LAMC1 (Laminin subunit gamma 1) in Equus caballus

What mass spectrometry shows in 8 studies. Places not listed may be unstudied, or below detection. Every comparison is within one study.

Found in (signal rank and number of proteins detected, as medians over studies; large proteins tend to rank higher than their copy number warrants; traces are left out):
myofibroblasts	no. 40 of 3200 (1 study)
superficial digital flexor tendon	no. 190 of 4600 (1 study)
deep digital flexor tendon	no. 190 of 3900 (1 study)
right ventricle	no. 270 of 4600 (1 study)
common digital extensor tendon	no. 250 of 3800 (1 study)
left ventricle	no. 270 of 3600 (2 studies, 200 to 340)
articular cartilage	no. 270 of 3000 (1 study)
dental pulp	no. 180 of 880 (1 study)
right atrium	no. 500 of 3900 (2 studies, 400 to 600)
left atrium	no. 640 of 3100 (3 studies, 340 to 760)

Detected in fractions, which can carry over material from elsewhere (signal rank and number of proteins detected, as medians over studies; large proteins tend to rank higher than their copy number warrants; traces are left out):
co-culture, culture medium	no. 26 of 600 (1 study)
myofibroblasts, culture medium	no. 34 of 610 (1 study)
superficial digital flexor tendon, interfascicular matrix	no. 60 of 370 (1 study)